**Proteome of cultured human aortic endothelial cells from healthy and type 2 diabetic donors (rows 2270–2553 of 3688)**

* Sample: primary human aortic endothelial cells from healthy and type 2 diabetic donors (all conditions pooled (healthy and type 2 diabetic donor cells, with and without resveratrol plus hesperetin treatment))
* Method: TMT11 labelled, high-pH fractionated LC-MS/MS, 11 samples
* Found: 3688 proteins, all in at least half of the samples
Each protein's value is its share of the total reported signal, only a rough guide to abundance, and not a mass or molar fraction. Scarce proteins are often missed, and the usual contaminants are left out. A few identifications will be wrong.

gene,protein,amount (ppm)
SLC35F6,Solute carrier family 35 member F6,30
CCNY,Cyclin-Y,30
SMC4,Structural maintenance of chromosomes protein 4,30
COX5A,"Cytochrome c oxidase subunit 5A, mitochondrial",30
WDR44,WD repeat-containing protein 44,30
PEX11B,Peroxisomal membrane protein 11B,30
TOR1A,Torsin-1A,30
TCIRG1,V-type proton ATPase 116 kDa subunit a 3,30
NXN,Nucleoredoxin,30
SEPTIN8,Septin-8,30
GMDS,"GDP-mannose 4,6 dehydratase",30
HYI,Putative hydroxypyruvate isomerase,30
SNRPF,Small nuclear ribonucleoprotein F,30
METAP1,Methionine aminopeptidase 1,30
XRN1,5'-3' exoribonuclease 1,30
ECSCR,Endothelial cell-specific chemotaxis regulator,30
IMPA1,Inositol monophosphatase 1,30
DAPK3,Death-associated protein kinase 3,30
ARMCX3,Armadillo repeat-containing X-linked protein 3,30
PPIF,"Peptidyl-prolyl cis-trans isomerase F, mitochondrial",30
RELL1,RELT-like protein 1,29
CSTF3,Cleavage stimulation factor subunit 3,29
RAB5B,Ras-related protein Rab-5B,29
UBFD1,Ubiquitin domain-containing protein UBFD1,29
CASP6,Caspase-6,29
LACTB2,Endoribonuclease LACTB2,29
SLC44A2,Choline transporter-like protein 2,29
KIF1C,Kinesin-like protein KIF1C,29
SLC44A1,Choline transporter-like protein 1,29
ATP5MJ,"ATP synthase F(0) complex subunit j, mitochondrial",29
PMVK,Phosphomevalonate kinase,29
PIN4,Peptidyl-prolyl cis-trans isomerase NIMA-interacting 4,29
FKBP8,Peptidyl-prolyl cis-trans isomerase FKBP8,29
TBC1D10B,TBC1 domain family member 10B,29
FADS2,Acyl-CoA 6-desaturase,29
GSTT2B/GSTT2,Glutathione S-transferase theta-2B,29
SSRP1,FACT complex subunit SSRP1,29
NEDD1,Protein NEDD1,29
TBC1D15,TBC1 domain family member 15,29
FN3KRP,Ketosamine-3-kinase,29
VPS45,Vacuolar protein sorting-associated protein 45,29
ALG1,Chitobiosyldiphosphodolichol beta-mannosyltransferase,29
HDAC7,Histone deacetylase 7,28
PCCA,"Propionyl-CoA carboxylase alpha chain, mitochondrial",28
USP10,Ubiquitin carboxyl-terminal hydrolase 10,28
FAM98B,Protein FAM98B,28
PEX19,Peroxisomal biogenesis factor 19,28
FUNDC2,FUN14 domain-containing protein 2,28
AP3S1,AP-3 complex subunit sigma-1,28
HYPK,Huntingtin-interacting protein K,28
BCCIP,BRCA2 and CDKN1A-interacting protein,28
PIGS,GPI-anchor transamidase component PIGS,28
GEMIN5,Gem-associated protein 5,28
HSPA4L,Heat shock 70 kDa protein 4L,28
ACTL6A,Actin-like protein 6A,28
AGFG2,Arf-GAP domain and FG repeat-containing protein 2,28
TIMM13,Mitochondrial import inner membrane translocase subunit Tim13,28
IDH3G,"Isocitrate dehydrogenase [NAD] subunit gamma, mitochondrial",28
UBXN6,UBX domain-containing protein 6,28
ZFR,Zinc finger RNA-binding protein,28
TUBG2/TUBG1,Tubulin gamma-2 chain,28
TCEAL3/TCEAL6/TCEAL5,Transcription elongation factor A protein-like 3,28
NRBP1,Nuclear receptor-binding protein,28
TEX264,Testis-expressed protein 264,28
FKBP11,Peptidyl-prolyl cis-trans isomerase FKBP11,28
NUB1,NEDD8 ultimate buster 1,28
ARIH1,E3 ubiquitin-protein ligase ARIH1,28
CERT1,Ceramide transfer protein,28
CHMP2A,Charged multivesicular body protein 2a,28
BAG2,BAG family molecular chaperone regulator 2,28
AGRN,Agrin,28
SORBS3,Vinexin,28
TMED5,Transmembrane emp24 domain-containing protein 5,28
ZDHHC13,Palmitoyltransferase ZDHHC13,28
NADK2,"NAD kinase 2, mitochondrial",28
SEPTIN10,Septin-10,28
MOB1A/MOB1B,MOB kinase activator 1A,27
SMC1A,Structural maintenance of chromosomes protein 1A,27
NT5C2,Cytosolic purine 5'-nucleotidase,27
PPP1R2/PPP1R2B,Protein phosphatase inhibitor 2,27
HINT2,Adenosine 5'-monophosphoramidase HINT2,27
MPZL2,Myelin protein zero-like protein 2,27
PKN2,Serine/threonine-protein kinase N2,27
NUP88,Nuclear pore complex protein Nup88,27
TMCO1,Calcium load-activated calcium channel,27
EDC3,Enhancer of mRNA-decapping protein 3,27
STX5,Syntaxin-5,27
NMI,N-myc-interactor,27
MACROH2A1,Core histone macro-H2A.1,27
NTPCR,Cancer-related nucleoside-triphosphatase,27
MRPS2,Small ribosomal subunit protein uS2m,27
ADPGK,ADP-dependent glucokinase,27
TRIP13,Pachytene checkpoint protein 2 homolog,27
SRRM1,Serine/arginine repetitive matrix protein 1,27
TNPO3,Transportin-3,27
CLCC1,Chloride channel CLIC-like protein 1,27
AGO2/AGO1,Protein argonaute-2,27
NDRG3,Protein NDRG3,26
UQCRQ,Cytochrome b-c1 complex subunit 8,26
OGA,Protein O-GlcNAcase,26
WWTR1,WW domain-containing transcription regulator protein 1,26
FKBP7,Peptidyl-prolyl cis-trans isomerase FKBP7,26
ETFDH,"Electron transfer flavoprotein-ubiquinone oxidoreductase, mitochondrial",26
FCGRT,IgG receptor FcRn large subunit p51,26
ATXN10,Ataxin-10,26
PREB,Guanine nucleotide-exchange factor SEC12,26
RRM2,Ribonucleoside-diphosphate reductase subunit M2,26
MRPL22,Large ribosomal subunit protein uL22m,26
PVR,Poliovirus receptor,26
PRCC,Proline-rich protein PRCC,26
FAR1,Fatty acyl-CoA reductase 1,26
PHF6,PHD finger protein 6,26
PEX14,Peroxisomal membrane protein PEX14,26
RABL6,Rab-like protein 6,26
SDHC,"Succinate dehydrogenase cytochrome b560 subunit, mitochondrial",26
HLA-E,"HLA class I histocompatibility antigen, alpha chain E",26
ARHGAP31,Rho GTPase-activating protein 31,26
GATAD2B,Transcriptional repressor p66-beta,26
IGFBP7,Insulin-like growth factor-binding protein 7,25
SCO1,"Protein SCO1 homolog, mitochondrial",25
FIP1L1,Pre-mRNA 3'-end-processing factor FIP1,25
DRG2,Developmentally-regulated GTP-binding protein 2,25
MAPK14,Mitogen-activated protein kinase 14,25
MYG1,MYG1 exonuclease,25
NUDCD2,NudC domain-containing protein 2,25
TMT1A,Thiol S-methyltransferase TMT1A,25
CRYL1,Lambda-crystallin homolog,25
MRPL20,Large ribosomal subunit protein bL20m,25
MRPL39,Large ribosomal subunit protein mL39,25
EDC4,Enhancer of mRNA-decapping protein 4,25
TMEM192,Transmembrane protein 192,25
FECH,"Ferrochelatase, mitochondrial",25
UBA7,Ubiquitin-like modifier-activating enzyme 7,25
DCPS,m7GpppX diphosphatase,25
NHLRC2,NHL repeat-containing protein 2,25
GPD1L,Glycerol-3-phosphate dehydrogenase 1-like protein,25
CRYBG1,Beta/gamma crystallin domain-containing protein 1,25
ARL6IP4,ADP-ribosylation factor-like protein 6-interacting protein 4,25
TSC22D2,TSC22 domain family protein 2,25
IPO11,Importin-11,25
MRPL49,Large ribosomal subunit protein mL49,25
MMUT,"Methylmalonyl-CoA mutase, mitochondrial",25
RBM26,RNA-binding protein 26,25
MRPL18,Large ribosomal subunit protein uL18m,25
H2AX,Histone H2AX,24
SDF2L1,Stromal cell-derived factor 2-like protein 1,24
CD44,CD44 antigen,24
EXOSC10,Exosome complex component 10,24
FSTL1,Follistatin-related protein 1,24
IPO4,Importin-4,24
GMFB,Glia maturation factor beta,24
ABR,Active breakpoint cluster region-related protein,24
PRPSAP2,Phosphoribosyl pyrophosphate synthase-associated protein 2,24
LAMTOR4,Ragulator complex protein LAMTOR4,24
NT5DC1,5'-nucleotidase domain-containing protein 1,24
JAGN1,Protein jagunal homolog 1,24
UCHL3,Ubiquitin carboxyl-terminal hydrolase isozyme L3,24
IRGQ,Immunity-related GTPase family Q protein,24
GTF2F1,General transcription factor IIF subunit 1,24
NELFB,Negative elongation factor B,24
SMC3,Structural maintenance of chromosomes protein 3,24
CD276,CD276 antigen,24
MAVS,Mitochondrial antiviral-signaling protein,24
UBE2G1,Ubiquitin-conjugating enzyme E2 G1,24
VPS28,Vacuolar protein sorting-associated protein 28 homolog,24
STX3,Syntaxin-3,24
CTHRC1,Collagen triple helix repeat-containing protein 1,24
MAOA,Amine oxidase [flavin-containing] A,24
NCLN,BOS complex subunit NCLN,24
ABRACL,Costars family protein ABRACL,23
SUOX,"Sulfite oxidase, mitochondrial",23
H3-3A,Histone H3.3,23
POLR2A,DNA-directed RNA polymerase II subunit RPB1,23
PCYOX1L,Prenylcysteine oxidase 1-like,23
ATG7,Ubiquitin-like modifier-activating enzyme ATG7,23
BCR,Breakpoint cluster region protein,23
AUP1,Lipid droplet-regulating VLDL assembly factor AUP1,23
THBD,Thrombomodulin,23
DNAJC1,DnaJ homolog subfamily C member 1,23
CDK11B,Cyclin-dependent kinase 11B,23
HNRNPH2,Heterogeneous nuclear ribonucleoprotein H2,23
ARL2,ADP-ribosylation factor-like protein 2,23
MCCC2,"Methylcrotonoyl-CoA carboxylase beta chain, mitochondrial",23
SLC4A1AP,Kanadaptin,23
PPIL1,Peptidyl-prolyl cis-trans isomerase-like 1,23
NELFE,Negative elongation factor E,23
IMMT,MICOS complex subunit MIC60,23
FSIP2,Fibrous sheath-interacting protein 2,23
TRAM1,Translocating chain-associated membrane protein 1,23
PGK2,Phosphoglycerate kinase 2,23
C1QTNF5,Complement C1q tumor necrosis factor-related protein 5,23
AACS,Acetoacetyl-CoA synthetase,23
LYPLAL1,Lysophospholipase-like protein 1,23
ELAC2,Zinc phosphodiesterase ELAC protein 2,23
HSPA14,Heat shock 70 kDa protein 14,23
MIX23,Protein MIX23,23
DNAJB6,DnaJ homolog subfamily B member 6,23
DNAAF5,Dynein axonemal assembly factor 5,23
EPB41L1,Band 4.1-like protein 1,23
TAP2,Antigen peptide transporter 2,23
LSM12,Protein LSM12,23
TTC38,Tetratricopeptide repeat protein 38,23
MRPL3,Large ribosomal subunit protein uL3m,23
HMGN4,High mobility group nucleosome-binding domain-containing protein 4,23
WDR26,WD repeat-containing protein 26,23
CHMP1B,Charged multivesicular body protein 1b,23
STAM2,Signal transducing adapter molecule 2,22
SLC27A3,Long-chain fatty acid transport protein 3,22
MRPL58,Large ribosomal subunit protein mL62,22
WBP11,WW domain-binding protein 11,22
INPP1,Inositol polyphosphate 1-phosphatase,22
RGS3,Regulator of G-protein signaling 3,22
PLCG2,"1-phosphatidylinositol 4,5-bisphosphate phosphodiesterase gamma-2",22
DNAH5,Dynein axonemal heavy chain 5,22
DUSP23,Dual specificity protein phosphatase 23,22
YTHDF2,YTH domain-containing family protein 2,22
PCNT,Pericentrin,22
ARL2BP,ADP-ribosylation factor-like protein 2-binding protein,22
SPATS2L,SPATS2-like protein,22
FMR1,Fragile X messenger ribonucleoprotein 1,22
PACS1,Phosphofurin acidic cluster sorting protein 1,22
CARHSP1,Calcium-regulated heat-stable protein 1,22
QDPR,Dihydropteridine reductase,22
MIA2,Melanoma inhibitory activity protein 2,22
TBL2,Transducin beta-like protein 2,22
RBM28,RNA-binding protein 28,22
COMMD6,COMM domain-containing protein 6,22
COX7A2,"Cytochrome c oxidase subunit 7A2, mitochondrial",22
SF3B6,Splicing factor 3B subunit 6,22
MOB2,MOB kinase activator 2,22
TRIM21,E3 ubiquitin-protein ligase TRIM21,22
SLC30A1,Proton-coupled zinc antiporter SLC30A1,22
ANTXR1,Anthrax toxin receptor 1,22
EXOSC7,Exosome complex component RRP42,22
RBX1,E3 ubiquitin-protein ligase RBX1,22
ERBIN,Erbin,22
MRPS28,Small ribosomal subunit protein bS1m,22
LAMB2,Laminin subunit beta-2,22
DIMT1,Dimethyladenosine transferase,22
DNPEP,Aspartyl aminopeptidase,22
PRKACB,cAMP-dependent protein kinase catalytic subunit beta,22
ATXN2,Ataxin-2,22
EFNB1,Ephrin-B1,22
CMAS,N-acylneuraminate cytidylyltransferase,22
SLC27A4,Long-chain fatty acid transport protein 4,22
P4HA2,Prolyl 4-hydroxylase subunit alpha-2,22
MAST4,Microtubule-associated serine/threonine-protein kinase 4,21
PPIL4,Peptidyl-prolyl cis-trans isomerase-like 4,21
PPCS,Phosphopantothenate--cysteine ligase,21
NDUFV2,"NADH dehydrogenase [ubiquinone] flavoprotein 2, mitochondrial",21
NDUFV3,"NADH dehydrogenase [ubiquinone] flavoprotein 3, mitochondrial",21
SLC43A3,Equilibrative nucleobase transporter 1,21
UBE2R2,Ubiquitin-conjugating enzyme E2 R2,21
PAIP1,Polyadenylate-binding protein-interacting protein 1,21
GSDME,Gasdermin-E,21
MRPL44,Large ribosomal subunit protein mL44,21
POLR2E,"DNA-directed RNA polymerases I, II, and III subunit RPABC1",21
AARSD1,Alanyl-tRNA editing protein Aarsd1,21
ARHGEF12,Rho guanine nucleotide exchange factor 12,21
GLTP,Glycolipid transfer protein,21
GRSF1,G-rich sequence factor 1,21
CPOX,"Oxygen-dependent coproporphyrinogen-III oxidase, mitochondrial",21
DTD1,D-aminoacyl-tRNA deacylase 1,21
CISD1,CDGSH iron-sulfur domain-containing protein 1,21
PTP4A2/PTP4A1,Protein tyrosine phosphatase type IVA 2,21
PPP3R1,Calcineurin subunit B type 1,21
LSM8,U6 snRNA-associated Sm-like protein LSm8,21
FAH,Fumarylacetoacetase,21
SEPHS1,"Selenide, water dikinase 1",21
MRPL38,Large ribosomal subunit protein mL38,21
BCAS2,Pre-mRNA-splicing factor SPF27,21
DPM3,Dolichol-phosphate mannosyltransferase subunit 3,21
DUSP3,Dual specificity protein phosphatase 3,21
COL5A1,Collagen alpha-1(V) chain,21
MRC2,C-type mannose receptor 2,21
PPIH,Peptidyl-prolyl cis-trans isomerase H,21
SH3GLB2,Endophilin-B2,21
MRPS16,Small ribosomal subunit protein bS16m,21
VPS11,Vacuolar protein sorting-associated protein 11 homolog,21
LRRC40,Leucine-rich repeat-containing protein 40,21
TMED3,Transmembrane emp24 domain-containing protein 3,21
Q6ZSR9,Uncharacterized protein FLJ45252,21
MTHFS,5-formyltetrahydrofolate cyclo-ligase,21
MAN1B1,"Endoplasmic reticulum mannosyl-oligosaccharide 1,2-alpha-mannosidase",21